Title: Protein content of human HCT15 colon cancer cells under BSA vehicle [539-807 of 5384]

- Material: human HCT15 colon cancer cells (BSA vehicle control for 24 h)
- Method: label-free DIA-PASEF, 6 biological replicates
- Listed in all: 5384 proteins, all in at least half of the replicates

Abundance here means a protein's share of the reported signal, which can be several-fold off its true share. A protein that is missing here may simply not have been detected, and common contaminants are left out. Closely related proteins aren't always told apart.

UTP--glucose-1-phosphate uridylyltransferase (UGP2) [Q16851]: 0.033%; Ubiquitin-conjugating enzyme E2 variant 2 (UBE2V2) [Q15819]: 0.033%; Sodium/potassium-transporting ATPase subunit beta-1 (ATP1B1) [P05026]: 0.033%; Ribonucleoside-diphosphate reductase subunit M2 (RRM2) [P31350]: 0.033%; Multifunctional procollagen lysine hydroxylase and glycosyltransferase LH3 (PLOD3) [O60568]: 0.033%; ATP synthase F(0) complex subunit e, mitochondrial (ATP5ME) [P56385]: 0.033%; Aspartate aminotransferase, cytoplasmic (GOT1) [P17174]: 0.033%; Asparagine--tRNA ligase, cytoplasmic (NARS1) [O43776]: 0.033%; Pyrroline-5-carboxylate reductase 1, mitochondrial (PYCR1) [P32322]: 0.032%; High mobility group protein HMG-I/HMG-Y (HMGA1) [P17096]: 0.032%; Actin-related protein 2/3 complex subunit 2 (ARPC2) [O15144]: 0.032%; DNA polymerase delta catalytic subunit (POLD1) [P28340]: 0.032%; Valine--tRNA ligase (VARS1) [P26640]: 0.032%; Eukaryotic translation initiation factor 3 subunit D (EIF3D) [O15371]: 0.032%; Actin-related protein 2/3 complex subunit 3 (ARPC3) [O15145]: 0.032%.
TAR DNA-binding protein 43 (TARDBP) [Q13148]: 0.032%; Spectrin beta chain, non-erythrocytic 1 (SPTBN1) [Q01082]: 0.032%; ATPase family gene 2 protein homolog A (AFG2A) [Q8NB90]: 0.032%; Proteasome subunit beta type-7 (PSMB7) [Q99436]: 0.032%; Phenylalanine--tRNA ligase beta subunit (FARSB) [Q9NSD9]: 0.032%; Eukaryotic translation initiation factor 2 subunit 3 (EIF2S3) [P41091]: 0.032%; 116 kDa U5 small nuclear ribonucleoprotein component (EFTUD2) [Q15029]: 0.032%; Vacuolar protein sorting-associated protein 26A (VPS26A) [O75436]: 0.032%; ATP-binding cassette sub-family F member 2 (ABCF2) [Q9UG63]: 0.032%; Coatomer subunit gamma-1 (COPG1) [Q9Y678]: 0.032%; RNA-binding protein 39 (RBM39) [Q14498]: 0.031%; Copine-3 (CPNE3) [O75131]: 0.031%; Trifunctional enzyme subunit beta, mitochondrial (HADHB) [P55084]: 0.031%; Ribonuclease inhibitor (RNH1) [P13489]: 0.031%; BUB3-interacting and GLEBS motif-containing protein ZNF207 (ZNF207) [O43670]: 0.031%.
Integrin beta-1 (ITGB1) [P05556]: 0.031%; Ubiquitin-conjugating enzyme E2 N (UBE2N) [P61088]: 0.031%; DNA damage-binding protein 1 (DDB1) [Q16531]: 0.031%; Plakophilin-2 (PKP2) [Q99959]: 0.031%; CD2 antigen cytoplasmic tail-binding protein 2 (CD2BP2) [O95400]: 0.031%; U2 small nuclear ribonucleoprotein B'' (SNRPB2) [P08579]: 0.031%; 14-3-3 protein sigma (SFN) [P31947]: 0.031%; 26S proteasome non-ATPase regulatory subunit 3 (PSMD3) [O43242]: 0.031%; Ras GTPase-activating-like protein IQGAP1 (IQGAP1) [P46940]: 0.031%; Vacuolar protein sorting-associated protein 35 (VPS35) [Q96QK1]: 0.031%; Ras-related protein Rab-8A (RAB8A) [P61006]: 0.031%; Staphylococcal nuclease domain-containing protein 1 (SND1) [Q7KZF4]: 0.031%; AP-2 complex subunit alpha-1 (AP2A1) [O95782]: 0.031%; Serine/arginine repetitive matrix protein 2 (SRRM2) [Q9UQ35]: 0.031%; Histone deacetylase 1 (HDAC1) [Q13547]: 0.031%.
ATPase GET3 (GET3) [O43681]: 0.03%; Isoleucine--tRNA ligase, cytoplasmic (IARS1) [P41252]: 0.03%; Septin-9 (SEPTIN9) [Q9UHD8]: 0.03%; Pre-mRNA-processing-splicing factor 8 (PRPF8) [Q6P2Q9]: 0.03%; Ral GTPase-activating protein subunit beta (RALGAPB) [Q86X10]: 0.03%; Kinectin (KTN1) [Q86UP2]: 0.03%; LIM and SH3 domain protein 1 (LASP1) [Q14847]: 0.03%; Small nuclear ribonucleoprotein E (SNRPE) [P62304]: 0.03%; Eukaryotic translation initiation factor 3 subunit I (EIF3I) [Q13347]: 0.03%; Proteasome subunit beta type-4 (PSMB4) [P28070]: 0.03%; Core histone macro-H2A.1 (MACROH2A1) [O75367]: 0.03%; Transmembrane emp24 domain-containing protein 9 (TMED9) [Q9BVK6]: 0.03%; Signal recognition particle 14 kDa protein (SRP14) [P37108]: 0.03%; Peroxisomal membrane protein PMP34 (SLC25A17) [O43808]: 0.03%; von Willebrand factor A domain-containing protein 8 (VWA8) [A3KMH1]: 0.03%.
26S proteasome non-ATPase regulatory subunit 1 (PSMD1) [Q99460]: 0.03%; Nicotinate phosphoribosyltransferase (NAPRT) [Q6XQN6]: 0.029%; Serine--tRNA ligase, cytoplasmic (SARS1) [P49591]: 0.029%; Eukaryotic initiation factor 4A-II (EIF4A2) [Q14240]: 0.029%; DNA replication licensing factor MCM6 (MCM6) [Q14566]: 0.029%; Eukaryotic peptide chain release factor subunit 1 (ETF1) [P62495]: 0.029%; Trifunctional enzyme subunit alpha, mitochondrial (HADHA) [P40939]: 0.029%; Calponin-3 (CNN3) [Q15417]: 0.029%; Endoplasmic reticulum resident protein 44 (ERP44) [Q9BS26]: 0.029%; Calumenin (CALU) [O43852]: 0.029%; CAAX prenyl protease 1 homolog (ZMPSTE24) [O75844]: 0.029%; Eukaryotic translation initiation factor 4H (EIF4H) [Q15056]: 0.029%; Myosin regulatory light polypeptide 9 (MYL9) [P24844]: 0.029%; Lysosome-associated membrane glycoprotein 1 (LAMP1) [P11279]: 0.029%; Stomatin-like protein 2, mitochondrial (STOML2) [Q9UJZ1]: 0.029%.
Pre-mRNA-processing factor 40 homolog A (PRPF40A) [O75400]: 0.029%; Neutral amino acid transporter B(0) (SLC1A5) [Q15758]: 0.029%; Tumor protein D54 (TPD52L2) [O43399]: 0.029%; Cytochrome c1, heme protein, mitochondrial (CYC1) [P08574]: 0.029%; Glutaredoxin-3 (GLRX3) [O76003]: 0.029%; Cathepsin D (CTSD) [P07339]: 0.029%; U5 small nuclear ribonucleoprotein 200 kDa helicase (SNRNP200) [O75643]: 0.029%; DnaJ homolog subfamily A member 1 (DNAJA1) [P31689]: 0.029%; Terminal uridylyltransferase 4 (TUT4) [Q5TAX3]: 0.029%; SRSF protein kinase 1 (SRPK1) [Q96SB4]: 0.028%; Nuclear migration protein nudC (NUDC) [Q9Y266]: 0.028%; SURP and G-patch domain-containing protein 1 (SUGP1) [Q8IWZ8]: 0.028%; Ubiquitin carboxyl-terminal hydrolase 14 (USP14) [P54578]: 0.028%; Solute carrier family 2, facilitated glucose transporter member 3 (SLC2A3) [P11169]: 0.028%; Aconitate hydratase, mitochondrial (ACO2) [Q99798]: 0.028%.
Thioredoxin-like protein 1 (TXNL1) [O43396]: 0.028%; Carbonyl reductase [NADPH] 1 (CBR1) [P16152]: 0.028%; Splicing factor 3B subunit 3 (SF3B3) [Q15393]: 0.028%; RNA-binding protein EWS (EWSR1) [Q01844]: 0.028%; Translationally-controlled tumor protein (TPT1) [P13693]: 0.028%; U4/U6 small nuclear ribonucleoprotein Prp4 (PRPF4) [O43172]: 0.028%; Histone-lysine N-methyltransferase EZH2 (EZH2) [Q15910]: 0.028%; Clustered mitochondria protein homolog (CLUH) [O75153]: 0.028%; Nuclear cap-binding protein subunit 3 (NCBP3) [Q53F19]: 0.028%; RuvB-like 2 (RUVBL2) [Q9Y230]: 0.028%; Ribosome maturation protein SBDS (SBDS) [Q9Y3A5]: 0.028%; Phosphatidylinositol transfer protein beta isoform (PITPNB) [P48739]: 0.028%; SH2 domain-containing protein 4A (SH2D4A) [Q9H788]: 0.028%; Reticulon-4 (RTN4) [Q9NQC3]: 0.028%; Alpha-actinin-1 (ACTN1) [P12814]: 0.028%.
Eukaryotic translation initiation factor 4 gamma 2 (EIF4G2) [P78344]: 0.028%; RNA-splicing ligase RtcB homolog (RTCB) [Q9Y3I0]: 0.027%; Poly(U)-binding-splicing factor PUF60 (PUF60) [Q9UHX1]: 0.027%; Poly(A)-specific ribonuclease PARN (PARN) [O95453]: 0.027%; Arginine--tRNA ligase, cytoplasmic (RARS1) [P54136]: 0.027%; Septin-2 (SEPTIN2) [Q15019]: 0.027%; 3-beta-hydroxysteroid-Delta(8),Delta(7)-isomerase (EBP) [Q15125]: 0.027%; NADPH--cytochrome P450 reductase (POR) [P16435]: 0.027%; S-phase kinase-associated protein 1 (SKP1) [P63208]: 0.027%; Enoyl-CoA hydratase, mitochondrial (ECHS1) [P30084]: 0.027%; Vacuolar ATPase assembly integral membrane protein VMA21 (VMA21) [Q3ZAQ7]: 0.027%; Non-histone chromosomal protein HMG-17 (HMGN2) [P05204]: 0.027%; Mitochondrial dicarboxylate carrier (SLC25A10) [Q9UBX3]: 0.027%; Ubiquitin carboxyl-terminal hydrolase 5 (USP5) [P45974]: 0.027%; Leucine-rich repeat flightless-interacting protein 1 (LRRFIP1) [Q32MZ4]: 0.027%.
Uridine 5'-monophosphate synthase (UMPS) [P11172]: 0.027%; Transgelin-2 (TAGLN2) [P37802]: 0.027%; Eukaryotic translation initiation factor 3 subunit H (EIF3H) [O15372]: 0.027%; NEDD8-activating enzyme E1 catalytic subunit (UBA3) [Q8TBC4]: 0.027%; Adenylate kinase 2, mitochondrial (AK2) [P54819]: 0.027%; Mitogen-activated protein kinase 13 (MAPK13) [O15264]: 0.026%; Vacuolar protein sorting-associated protein 4B (VPS4B) [O75351]: 0.026%; Coatomer subunit beta' (COPB2) [P35606]: 0.026%; ATP synthase peripheral stalk subunit b, mitochondrial (ATP5PB) [P24539]: 0.026%; RNA polymerase II elongation factor ELL (ELL) [P55199]: 0.026%; DnaJ homolog subfamily A member 2 (DNAJA2) [O60884]: 0.026%; Cadherin-1 (CDH1) [P12830]: 0.026%; Dihydropyrimidinase-related protein 3 (DPYSL3) [Q14195]: 0.026%; Far upstream element-binding protein 1 (FUBP1) [Q96AE4]: 0.026%; Sideroflexin-1 (SFXN1) [Q9H9B4]: 0.026%.
MICOS complex subunit MIC60 (IMMT) [Q16891]: 0.026%; B-cell receptor-associated protein 31 (BCAP31) [P51572]: 0.026%; Large ribosomal subunit protein eL20 (RPL18A) [Q02543]: 0.026%; PAX3- and PAX7-binding protein 1 (PAXBP1) [Q9Y5B6]: 0.026%; Pachytene checkpoint protein 2 homolog (TRIP13) [Q15645]: 0.026%; Sorting nexin-2 (SNX2) [O60749]: 0.026%; Ran GTPase-activating protein 1 (RANGAP1) [P46060]: 0.026%; Acetyl-CoA acetyltransferase, mitochondrial (ACAT1) [P24752]: 0.026%; Neurolysin, mitochondrial (NLN) [Q9BYT8]: 0.026%; Very-long-chain 3-oxoacyl-CoA reductase (HSD17B12) [Q53GQ0]: 0.026%; Ubiquitin-conjugating enzyme E2 K (UBE2K) [P61086]: 0.026%; 6-phosphogluconolactonase (PGLS) [O95336]: 0.026%; Ras-related protein Rab-2A (RAB2A) [P61019]: 0.026%; DnaJ homolog subfamily C member 11 (DNAJC11) [Q9NVH1]: 0.026%; Proteasome subunit beta type-6 (PSMB6) [P28072]: 0.026%.
Myb-binding protein 1A (MYBBP1A) [Q9BQG0]: 0.026%; CYFIP-related Rac1 interactor B (CYRIB) [Q9NUQ9]: 0.026%; Matrin-3 (MATR3) [P43243]: 0.026%; Eukaryotic translation initiation factor 2A (EIF2A) [Q9BY44]: 0.026%; Cytochrome b-c1 complex subunit 1, mitochondrial (UQCRC1) [P31930]: 0.026%; Guanine nucleotide-binding protein G(I)/G(S)/G(T) subunit beta-1 (GNB1/GNB2) [P62873]: 0.026%; Zinc finger CCCH-type antiviral protein 1 (ZC3HAV1) [Q7Z2W4]: 0.026%; 26S proteasome non-ATPase regulatory subunit 14 (PSMD14) [O00487]: 0.026%; Treacle protein (TCOF1) [Q13428]: 0.026%; ATP-dependent 6-phosphofructokinase, platelet type (PFKP) [Q01813]: 0.026%; Superoxide dismutase [Cu-Zn] (SOD1) [P00441]: 0.025%; Cell cycle and apoptosis regulator protein 2 (CCAR2) [Q8N163]: 0.025%; Protein transport protein Sec61 subunit beta (SEC61B) [P60468]: 0.025%; Peptidyl-prolyl cis-trans isomerase D (PPID) [Q08752]: 0.025%; Delta(14)-sterol reductase LBR (LBR) [Q14739]: 0.025%.
4-trimethylaminobutyraldehyde dehydrogenase (ALDH9A1) [P49189]: 0.025%; Amidophosphoribosyltransferase (PPAT) [Q06203]: 0.025%; Ribose-phosphate pyrophosphokinase 2 (PRPS2) [P11908]: 0.025%; UV excision repair protein RAD23 homolog B (RAD23B) [P54727]: 0.025%; Structural maintenance of chromosomes protein 1A (SMC1A) [Q14683]: 0.025%; Cyclin-dependent kinase 1 (CDK1) [P06493]: 0.025%; Serine-threonine kinase receptor-associated protein (STRAP) [Q9Y3F4]: 0.025%; Cleavage and polyadenylation specificity factor subunit 5 (NUDT21) [O43809]: 0.025%; Very long-chain specific acyl-CoA dehydrogenase, mitochondrial (ACADVL) [P49748]: 0.025%; Septin-7 (SEPTIN7) [Q16181]: 0.025%; Synaptogyrin-2 (SYNGR2) [O43760]: 0.025%; Mitochondrial adenyl nucleotide antiporter SLC25A24 (SLC25A24) [Q6NUK1]: 0.025%; Nicotinamide phosphoribosyltransferase (NAMPT) [P43490]: 0.025%; Serrate RNA effector molecule homolog (SRRT) [Q9BXP5]: 0.025%; Annexin A1 (ANXA1) [P04083]: 0.025%.
GTP-binding protein 10 (GTPBP10) [A4D1E9]: 0.025%; Guanine nucleotide-binding protein G(i) subunit alpha-3 (GNAI3) [P08754]: 0.025%; Rho guanine nucleotide exchange factor 16 (ARHGEF16) [Q5VV41]: 0.025%; Thymidylate kinase (DTYMK) [P23919]: 0.025%; Importin subunit alpha-4 (KPNA3) [O00505]: 0.025%; Serine/threonine-protein phosphatase 2A activator (PTPA) [Q15257]: 0.025%; Kinesin-1 heavy chain (KIF5B) [P33176]: 0.025%; Very-long-chain (3R)-3-hydroxyacyl-CoA dehydratase 3 (HACD3) [Q9P035]: 0.025%; Eukaryotic translation initiation factor 4E (EIF4E) [P06730]: 0.025%; Heterochromatin protein 1-binding protein 3 (HP1BP3) [Q5SSJ5]: 0.024%; Catenin beta-1 (CTNNB1) [P35222]: 0.024%; Purine nucleoside phosphorylase (PNP) [P00491]: 0.024%; Programmed cell death protein 6 (PDCD6) [O75340]: 0.024%; Eukaryotic translation initiation factor 1A, Y-chromosomal (EIF1AY/EIF1AX) [O14602]: 0.024%; Ras-related protein Rap-1A (RAP1A) [P62834]: 0.024%.
Trafficking protein particle complex subunit 3 (TRAPPC3) [O43617]: 0.024%; High mobility group protein B3 (HMGB3) [O15347]: 0.024%; Monocarboxylate transporter 1 (SLC16A1) [P53985]: 0.024%; Cytochrome b-c1 complex subunit 2, mitochondrial (UQCRC2) [P22695]: 0.024%; SWI/SNF-related matrix-associated actin-dependent regulator of chromatin subfamily A member 5 (SMARCA5) [O60264]: 0.024%; Far upstream element-binding protein 2 (KHSRP) [Q92945]: 0.024%; NADH dehydrogenase [ubiquinone] iron-sulfur protein 3, mitochondrial (NDUFS3) [O75489]: 0.024%; Hydroxymethylglutaryl-CoA synthase, cytoplasmic (HMGCS1) [Q01581]: 0.024%; 26S proteasome non-ATPase regulatory subunit 4 (PSMD4) [P55036]: 0.024%; Stalled ribosome sensor GCN1 (GCN1) [Q92616]: 0.024%; Tropomyosin beta chain (TPM2) [P07951]: 0.024%; Stathmin (STMN1) [P16949]: 0.024%; 26S proteasome regulatory subunit 6B (PSMC4) [P43686]: 0.024%; Histone-arginine methyltransferase CARM1 (CARM1) [Q86X55]: 0.024%; D-beta-hydroxybutyrate dehydrogenase, mitochondrial (BDH1) [Q02338]: 0.024%.
THO complex subunit 4 (ALYREF) [Q86V81]: 0.024%; Eukaryotic translation initiation factor 5B (EIF5B) [O60841]: 0.024%; Importin-4 (IPO4) [Q8TEX9]: 0.024%; Phenylalanine--tRNA ligase alpha subunit (FARSA) [Q9Y285]: 0.024%; Succinate dehydrogenase [ubiquinone] iron-sulfur subunit, mitochondrial (SDHB) [P21912]: 0.024%; RNA-binding protein 8A (RBM8A) [Q9Y5S9]: 0.024%; PAT complex subunit CCDC47 (CCDC47) [Q96A33]: 0.024%; Mannosyl-oligosaccharide glucosidase (MOGS) [Q13724]: 0.024%; Dolichol-phosphate mannosyltransferase subunit 1 (DPM1) [O60762]: 0.024%; Ras-related protein Ral-B (RALB) [P11234]: 0.023%; Small ribosomal subunit protein eS28 (RPS28) [P62857]: 0.023%; Annexin A11 (ANXA11) [P50995]: 0.023%; Solute carrier family 12 member 2 (SLC12A2) [P55011]: 0.023%; CDGSH iron-sulfur domain-containing protein 2 (CISD2) [Q8N5K1]: 0.023%; 26S proteasome regulatory subunit 10B (PSMC6) [P62333]: 0.023%.
Very-long-chain enoyl-CoA reductase (TECR) [Q9NZ01]: 0.023%; Catenin alpha-1 (CTNNA1) [P35221]: 0.023%; L-aminoadipate-semialdehyde dehydrogenase-phosphopantetheinyl transferase (AASDHPPT) [Q9NRN7]: 0.023%; Histidine--tRNA ligase, cytoplasmic (HARS1) [P12081]: 0.023%; Sepiapterin reductase (SPR) [P35270]: 0.023%; ATP-dependent RNA helicase DDX1 (DDX1) [Q92499]: 0.023%; Bleomycin hydrolase (BLMH) [Q13867]: 0.023%; Lamin-B2 (LMNB2) [Q03252]: 0.023%; Vigilin (HDLBP) [Q00341]: 0.023%; Mitogen-activated protein kinase 1 (MAPK1) [P28482]: 0.023%; Elongation factor Ts, mitochondrial (TSFM) [P43897]: 0.023%; Mitochondrial inner membrane m-AAA protease component AFG3L2 (AFG3L2) [Q9Y4W6]: 0.023%; Protein S100-A11 (S100A11) [P31949]: 0.023%; Coatomer subunit delta (ARCN1) [P48444]: 0.023%; Cytosolic non-specific dipeptidase (CNDP2) [Q96KP4]: 0.023%.
Protein scribble homolog (SCRIB) [Q14160]: 0.023%; COP9 signalosome complex subunit 8 (COPS8) [Q99627]: 0.023%; Activator of basal transcription 1 (ABT1) [Q9ULW3]: 0.023%; UDP-glucose:glycoprotein glucosyltransferase 1 (UGGT1) [Q9NYU2]: 0.023%; Platelet-activating factor acetylhydrolase IB subunit alpha2 (PAFAH1B2) [P68402]: 0.023%; Dihydrofolate reductase (DHFR) [P00374]: 0.023%; Glutamine--tRNA ligase (QARS1) [P47897]: 0.023%; Regulator of chromosome condensation (RCC1) [P18754]: 0.023%; Guanine nucleotide-binding protein-like 3 (GNL3) [Q9BVP2]: 0.023%; Ras-related protein Rab-18 (RAB18) [Q9NP72]: 0.023%; Delta(24)-sterol reductase (DHCR24) [Q15392]: 0.022%; Ubiquitin-conjugating enzyme E2 variant 1 (UBE2V1) [Q13404]: 0.022%; Vesicle-associated membrane protein-associated protein A (VAPA) [Q9P0L0]: 0.022%; 28S rRNA (cytosine(4447)-C(5))-methyltransferase (NOP2) [P46087]: 0.022%; Cytochrome b5 type B (CYB5B) [O43169]: 0.022%.
Proteasome subunit alpha type-2 (PSMA2) [P25787]: 0.022%; Hydroxyacyl-coenzyme A dehydrogenase, mitochondrial (HADH) [Q16836]: 0.022%; Talin-1 (TLN1) [Q9Y490]: 0.022%; Lymphokine-activated killer T-cell-originated protein kinase (PBK) [Q96KB5]: 0.022%; N-acetylneuraminate-9-phosphate synthase (NANS) [Q9NR45]: 0.022%; Aspartyl/asparaginyl beta-hydroxylase (ASPH) [Q12797]: 0.022%; UDP-N-acetylglucosamine--peptide N-acetylglucosaminyltransferase 110 kDa subunit (OGT) [O15294]: 0.022%; GDP-mannose 4,6 dehydratase (GMDS) [O60547]: 0.022%; Platelet-activating factor acetylhydrolase IB subunit beta (PAFAH1B1) [P43034]: 0.022%; Phosphoribosylformylglycinamidine synthase (PFAS) [O15067]: 0.022%; Tryptophan--tRNA ligase, cytoplasmic (WARS1) [P23381]: 0.022%; PC4 and SFRS1-interacting protein (PSIP1) [O75475]: 0.022%; Proteasome subunit beta type-5 (PSMB5) [P28074]: 0.022%; Actin-related protein 3 (ACTR3) [P61158]: 0.022%.